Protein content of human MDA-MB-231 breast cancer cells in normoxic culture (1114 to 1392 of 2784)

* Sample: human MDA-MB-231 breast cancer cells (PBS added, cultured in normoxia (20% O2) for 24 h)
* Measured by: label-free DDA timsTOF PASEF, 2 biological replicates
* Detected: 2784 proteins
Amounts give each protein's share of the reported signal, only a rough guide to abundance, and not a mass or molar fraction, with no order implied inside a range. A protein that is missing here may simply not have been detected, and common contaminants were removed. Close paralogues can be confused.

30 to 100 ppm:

| symbol | protein |
| --- | --- |
| ACOT9 | Acyl-coenzyme A thioesterase 9, mitochondrial |
| ACTA1/ACTC1/ACTG2/… | Actin, alpha skeletal muscle |
| ACY1 | Aminoacylase-1 |
| ADAR | Double-stranded RNA-specific adenosine deaminase |
| ADI1 | Acireductone dioxygenase |
| AIMP2 | Aminoacyl tRNA synthase complex-interacting multifunctional protein 2 |
| AK1 | Adenylate kinase isoenzyme 1 |
| AK2 | Adenylate kinase 2, mitochondrial |
| ANP32E | Acidic leucine-rich nuclear phosphoprotein 32 family member E |
| AP2A1 | AP-2 complex subunit alpha-1 |
| AP2M1 | AP-2 complex subunit mu |
| AP2S1 | AP-2 complex subunit sigma |
| ARHGAP1 | Rho GTPase-activating protein 1 |
| ARL8B | ADP-ribosylation factor-like protein 8B |
| ARPC3 | Actin-related protein 2/3 complex subunit 3 |
| ARPC5 | Actin-related protein 2/3 complex subunit 5 |
| ATAD3A | ATPase family AAA domain-containing protein 3A |
| ATL3 | Atlastin-3 |
| ATP5MF | ATP synthase F(0) complex subunit f, mitochondrial |
| ATP5PF | ATP synthase peripheral stalk subunit F6, mitochondrial |
| BCAS2 | Pre-mRNA-splicing factor SPF27 |
| BYSL | Bystin |
| C11orf54 | Ester hydrolase C11orf54 |
| C11orf68 | UPF0696 protein C11orf68 |
| C11orf98 | Uncharacterized protein C11orf98 |
| CAPNS1 | Calpain small subunit 1 |
| CARS1 | Cysteine--tRNA ligase, cytoplasmic |
| CCDC50 | Coiled-coil domain-containing protein 50 |
| CCDC51 | Mitochondrial potassium channel |
| CCDC86 | Coiled-coil domain-containing protein 86 |
| CCN2 | CCN family member 2 |
| CDV3 | Protein CDV3 homolog |
| CGAS | Cyclic GMP-AMP synthase |
| CHP1 | Calcineurin B homologous protein 1 |
| CLIC4 | Chloride intracellular channel protein 4 |
| CLPTM1L | Lipid scramblase CLPTM1L |
| CNP | 2',3'-cyclic-nucleotide 3'-phosphodiesterase |
| COA4 | Cytochrome c oxidase assembly factor 4 homolog, mitochondrial |
| COL13A1 | Collagen alpha-1(XIII) chain |
| COLGALT1 | Procollagen galactosyltransferase 1 |
| COPG1 | Coatomer subunit gamma-1 |
| COPS4 | COP9 signalosome complex subunit 4 |
| COX7A2 | Cytochrome c oxidase subunit 7A2, mitochondrial |
| CPOX | Oxygen-dependent coproporphyrinogen-III oxidase, mitochondrial |
| CRKL | Crk-like protein |
| CSNK2A2 | Casein kinase II subunit alpha' |
| CST4/CST1/CST2 | Cystatin-S |
| CTNNA1 | Catenin alpha-1 |
| CTPS1 | CTP synthase 1 |
| CTSC | Dipeptidyl peptidase 1 |
| CTSL | Procathepsin L |
| CYB5B | Cytochrome b5 type B |
| CYP51A1 | Lanosterol 14-alpha demethylase |
| DCTN1 | Dynactin subunit 1 |
| DDX50 | ATP-dependent RNA helicase DDX50 |
| DDX54 | ATP-dependent RNA helicase DDX54 |
| DIABLO | Diablo IAP-binding mitochondrial protein |
| DIS3 | Exosome complex exonuclease RRP44 |
| DNAJA3 | DnaJ homolog subfamily A member 3, mitochondrial |
| DNAJB6 | DnaJ homolog subfamily B member 6 |
| DNAJC10 | DnaJ homolog subfamily C member 10 |
| DNAJC11 | DnaJ homolog subfamily C member 11 |
| DNTTIP2 | Deoxynucleotidyltransferase terminal-interacting protein 2 |
| DTD1 | D-aminoacyl-tRNA deacylase 1 |
| ECE1 | Endothelin-converting enzyme 1 |
| EDIL3 | EGF-like repeat and discoidin I-like domain-containing protein 3 |
| EIPR1 | EARP and GARP complex-interacting protein 1 |
| ELAC2 | Zinc phosphodiesterase ELAC protein 2 |
| ELOB | Elongin-B |
| ELOVL1 | Very long chain fatty acid elongase 1 |
| EMC7 | Endoplasmic reticulum membrane protein complex subunit 7 |
| EML4 | Echinoderm microtubule-associated protein-like 4 |
| EPB41L2 | Band 4.1-like protein 2 |
| EPHX1 | Epoxide hydrolase 1 |
| ERAP1 | Endoplasmic reticulum aminopeptidase 1 |
| ERLIN2 | Erlin-2 |
| ESYT2 | Extended synaptotagmin-2 |
| EXOSC2 | Exosome complex component RRP4 |
| EXOSC4 | Exosome complex component RRP41 |
| FERMT2 | Fermitin family homolog 2 |
| FKBP10 | Peptidyl-prolyl cis-trans isomerase FKBP10 |
| FKBP2 | Peptidyl-prolyl cis-trans isomerase FKBP2 |
| FKBP8 | Peptidyl-prolyl cis-trans isomerase FKBP8 |
| FLII | Protein flightless-1 homolog |
| FUBP1 | Far upstream element-binding protein 1 |
| GAA | Lysosomal alpha-glucosidase |
| GALNT2 | Polypeptide N-acetylgalactosaminyltransferase 2 |
| GFUS | GDP-L-fucose synthase |
| GLG1 | Golgi apparatus protein 1 |
| GLRX5 | Glutaredoxin-related protein 5, mitochondrial |
| GMPS | GMP synthase [glutamine-hydrolyzing] |
| GNA11 | Guanine nucleotide-binding protein subunit alpha-11 |
| GRHPR | Glyoxylate reductase/hydroxypyruvate reductase |
| GRPEL1 | GrpE protein homolog 1, mitochondrial |
| HCCS | Holocytochrome c-type synthase |
| HEBP2 | Heme-binding protein 2 |
| HEXB | Beta-hexosaminidase subunit beta |
| HMOX2 | Heme oxygenase 2 |
| HP1BP3 | Heterochromatin protein 1-binding protein 3 |
| HSD17B11 | Estradiol 17-beta-dehydrogenase 11 |
| HSDL2 | Hydroxysteroid dehydrogenase-like protein 2 |
| IDH3A | Isocitrate dehydrogenase [NAD] subunit alpha, mitochondrial |
| IKBIP | Inhibitor of nuclear factor kappa-B kinase-interacting protein |
| IL18 | Interleukin-18 |
| ISOC1 | Isochorismatase domain-containing protein 1 |
| ITPR3 | Inositol 1,4,5-trisphosphate-gated calcium channel ITPR3 |
| JPT2 | Jupiter microtubule associated homolog 2 |
| KDSR | 3-ketodihydrosphingosine reductase |
| KRT7 | Keratin, type II cytoskeletal 7 |
| LARP1 | La-related protein 1 |
| LCLAT1 | Lysocardiolipin acyltransferase 1 |
| LDLR | Low-density lipoprotein receptor |
| LIMA1 | LIM domain and actin-binding protein 1 |
| LNPK | Endoplasmic reticulum junction formation protein lunapark |
| LSM3 | U6 snRNA-associated Sm-like protein LSm3 |
| M6PR | Cation-dependent mannose-6-phosphate receptor |
| MANF | Mesencephalic astrocyte-derived neurotrophic factor |
| MARCKS | Myristoylated alanine-rich C-kinase substrate |
| MBNL1 | Muscleblind-like protein 1 |
| MCCC2 | Methylcrotonoyl-CoA carboxylase beta chain, mitochondrial |
| MRPL13 | Large ribosomal subunit protein uL13m |
| MRPL37 | Large ribosomal subunit protein mL37 |
| MRPL49 | Large ribosomal subunit protein mL49 |
| MRPS22 | Small ribosomal subunit protein mS22 |
| MRPS23 | Small ribosomal subunit protein mS23 |
| MRPS7 | Small ribosomal subunit protein uS7m |
| NAA50 | N-alpha-acetyltransferase 50 |
| NAE1 | NEDD8-activating enzyme E1 regulatory subunit |
| NAGK | N-acetyl-D-glucosamine kinase |
| NCAPD2 | Condensin complex subunit 1 |
| NCBP1 | Nuclear cap-binding protein subunit 1 |
| NCLN | BOS complex subunit NCLN |
| NDC1 | Nucleoporin NDC1 |
| NDUFA7 | NADH dehydrogenase [ubiquinone] 1 alpha subcomplex subunit 7 |
| NDUFB6 | NADH dehydrogenase [ubiquinone] 1 beta subcomplex subunit 6 |
| NDUFV1 | NADH dehydrogenase [ubiquinone] flavoprotein 1, mitochondrial |
| NDUFV2 | NADH dehydrogenase [ubiquinone] flavoprotein 2, mitochondrial |
| NHERF2 | Na(+)/H(+) exchange regulatory cofactor NHE-RF2 |
| NIBAN2 | Protein Niban 2 |
| NIT2 | Omega-amidase NIT2 |
| NLE1 | Notchless protein homolog 1 |
| NOC2L | Nucleolar complex protein 2 homolog |
| NOC3L | Nucleolar complex protein 3 homolog |
| NOL6 | Nucleolar protein 6 |
| NOP16 | Nucleolar protein 16 |
| NRAS | GTPase NRas |
| NSF | Vesicle-fusing ATPase |
| NTMT1 | N-terminal Xaa-Pro-Lys N-methyltransferase 1 |
| NUDCD2 | NudC domain-containing protein 2 |
| NUP155 | Nuclear pore complex protein Nup155 |
| NUP37 | Nucleoporin Nup37 |
| NUP43 | Nucleoporin Nup43 |
| NUP93 | Nuclear pore complex protein Nup93 |
| OGDH | 2-oxoglutarate dehydrogenase complex component E1 |
| OXA1L | Mitochondrial inner membrane protein OXA1L |
| P3H1 | Prolyl 3-hydroxylase 1 |
| P4HA1 | Prolyl 4-hydroxylase subunit alpha-1 |
| PAAF1 | Proteasomal ATPase-associated factor 1 |
| PAFAH1B3 | Platelet-activating factor acetylhydrolase IB subunit alpha1 |
| PAK2 | Serine/threonine-protein kinase PAK 2 |
| PALM2AKAP2 | PALM2-AKAP2 fusion protein |
| PBDC1 | Protein PBDC1 |
| PCNP | PEST proteolytic signal-containing nuclear protein |
| PCYOX1 | Prenylcysteine oxidase 1 |
| PDE12 | 2',5'-phosphodiesterase 12 |
| PDHB | Pyruvate dehydrogenase E1 component subunit beta, mitochondrial |
| PDLIM7 | PDZ and LIM domain protein 7 |
| PEPD | Xaa-Pro dipeptidase |
| PFDN2 | Prefoldin subunit 2 |
| PFDN4 | Prefoldin subunit 4 |
| PFKL | ATP-dependent 6-phosphofructokinase, liver type |
| PIK3C2A | Phosphatidylinositol 4-phosphate 3-kinase C2 domain-containing subunit alpha |
| PIN1 | Peptidyl-prolyl cis-trans isomerase NIMA-interacting 1 |
| PLOD1 | Procollagen-lysine,2-oxoglutarate 5-dioxygenase 1 |
| PNPLA6 | Patatin-like phospholipase domain-containing protein 6 |
| POLDIP2 | Polymerase delta-interacting protein 2 |
| POLR1C | DNA-directed RNA polymerases I and III subunit RPAC1 |
| POLR2B | DNA-directed RNA polymerase II subunit RPB2 |
| POLR2H | DNA-directed RNA polymerases I, II, and III subunit RPABC3 |
| POR | NADPH--cytochrome P450 reductase |
| PPIL1 | Peptidyl-prolyl cis-trans isomerase-like 1 |
| PPM1F | Protein phosphatase 1F |
| PPP1R12A | Protein phosphatase 1 regulatory subunit 12A |
| PRKAR2A | cAMP-dependent protein kinase type II-alpha regulatory subunit |
| PRKCA | Protein kinase C alpha type |
| PROCR | Endothelial protein C receptor |
| PRPF3 | U4/U6 small nuclear ribonucleoprotein Prp3 |
| PRPF6 | Pre-mRNA-processing factor 6 |
| PSMB8 | Proteasome subunit beta type-8 |
| PSMC3 | 26S proteasome regulatory subunit 6A |
| PTCD3 | Small ribosomal subunit protein mS39 |
| PTTG1IP | Pituitary tumor-transforming gene 1 protein-interacting protein |
| PUF60 | Poly(U)-binding-splicing factor PUF60 |
| PYCR2 | Pyrroline-5-carboxylate reductase 2 |
| QDPR | Dihydropteridine reductase |
| QSOX2 | Sulfhydryl oxidase 2 |
| QTRT1 | Queuine tRNA-ribosyltransferase catalytic subunit 1 |
| RAB1B | Ras-related protein Rab-1B |
| RAB34 | Ras-related protein Rab-34 |
| RABGGTB | Geranylgeranyl transferase type-2 subunit beta |
| RALA | Ras-related protein Ral-A |
| RBM25 | RNA-binding protein 25 |
| RBM8A | RNA-binding protein 8A |
| REEP5 | Receptor expression-enhancing protein 5 |
| RFC2 | Replication factor C subunit 2 |
| RFTN1 | Raftlin |
| RHOT2 | Mitochondrial Rho GTPase 2 |
| RNMT | mRNA cap guanine-N(7) methyltransferase |
| RNPS1 | RNA-binding protein with serine-rich domain 1 |
| RPF2 | Ribosome production factor 2 homolog |
| RPL39P5/RPL39 | Putative ribosomal protein eL39-like 5 |
| RPLP1 | Large ribosomal subunit protein P1 |
| RRP1B | Ribosomal RNA processing protein 1 homolog B |
| SARNP | SAP domain-containing ribonucleoprotein |
| SART1 | U4/U6.U5 tri-snRNP-associated protein 1 |
| SCAMP2 | Secretory carrier-associated membrane protein 2 |
| SCARB2 | Lysosome membrane protein 2 |
| SCFD1 | Sec1 family domain-containing protein 1 |
| SEC13 | Protein SEC13 homolog |
| SEC24C | Protein transport protein Sec24C |
| SEPTIN9 | Septin-9 |
| SF3A3 | Splicing factor 3A subunit 3 |
| SF3B5 | Splicing factor 3B subunit 5 |
| SGTA | Small glutamine-rich tetratricopeptide repeat-containing protein alpha |
| SKIC8 | Superkiller complex protein 8 |
| SLC16A3 | Monocarboxylate transporter 4 |
| SLC25A22/SLC25A18 | Mitochondrial glutamate carrier 1 |
| SLC30A7 | Zinc transporter 7 |
| SLC35B2 | Adenosine 3'-phospho 5'-phosphosulfate transporter 1 |
| SMARCA4 | SWI/SNF-related matrix-associated actin-dependent regulator of chromatin subfamily A member 4 |
| SMN1 | Survival motor neuron protein |
| SNAP23 | Synaptosomal-associated protein 23 |
| SNRPA1 | U2 small nuclear ribonucleoprotein A' |
| SNRPF | Small nuclear ribonucleoprotein F |
| SRBD1 | S1 RNA-binding domain-containing protein 1 |
| SRSF5 | Serine/arginine-rich splicing factor 5 |
| STON2 | Stonin-2 |
| SYPL1 | Synaptophysin-like protein 1 |
| TARDBP | TAR DNA-binding protein 43 |
| TIMM10 | Mitochondrial import inner membrane translocase subunit Tim10 |
| TIMM50 | Mitochondrial import inner membrane translocase subunit TIM50 |
| TIPRL | TIP41-like protein |
| TJP2 | Tight junction protein 2 |
| TM9SF2 | Transmembrane 9 superfamily member 2 |
| TMEM11 | Transmembrane protein 11, mitochondrial |
| TMEM123 | Porimin |
| TOMM34 | Mitochondrial import receptor subunit TOM34 |
| TOP2B | DNA topoisomerase 2-beta |
| TP53I3 | Quinone oxidoreductase PIG3 |
| TPD52L2 | Tumor protein D54 |
| TPP2 | Tripeptidyl-peptidase 2 |
| TPX2 | Targeting protein for Xklp2 |
| TRIP10 | Cdc42-interacting protein 4 |
| TRMT6 | tRNA (adenine(58)-N(1))-methyltransferase non-catalytic subunit TRM6 |
| TRMT61A | tRNA (adenine(58)-N(1))-methyltransferase catalytic subunit TRMT61A |
| TSPO | Translocator protein |
| TUBB6 | Tubulin beta-6 chain |
| TWF1 | Twinfilin-1 |
| U2AF2 | Splicing factor U2AF 65 kDa subunit |
| UBA2 | SUMO-activating enzyme subunit 2 |
| UBE2D3 | Ubiquitin-conjugating enzyme E2 D3 |
| UBE2I | SUMO-conjugating enzyme UBC9 |
| UBR4 | E3 ubiquitin-protein ligase UBR4 |
| UGGT1 | UDP-glucose:glycoprotein glucosyltransferase 1 |
| UQCRB | Cytochrome b-c1 complex subunit 7 |
| UQCRQ | Cytochrome b-c1 complex subunit 8 |
| USP39 | Ubiquitin carboxyl-terminal hydrolase 39 |
| UTP20 | Small subunit processome component 20 homolog |
| VAMP8 | Vesicle-associated membrane protein 8 |
| VBP1 | Prefoldin subunit 3 |
| VPS26A | Vacuolar protein sorting-associated protein 26A |
| WBP11 | WW domain-binding protein 11 |
| WDR46 | WD repeat-containing protein 46 |
| WDR82 | WD repeat-containing protein 82 |
| XPO5 | Exportin-5 |
| YARS1 | Tyrosine--tRNA ligase, cytoplasmic |
| YME1L1 | ATP-dependent zinc metalloprotease YME1L1 |
| ZFR | Zinc finger RNA-binding protein |
| ZNF326 | DBIRD complex subunit ZNF326 |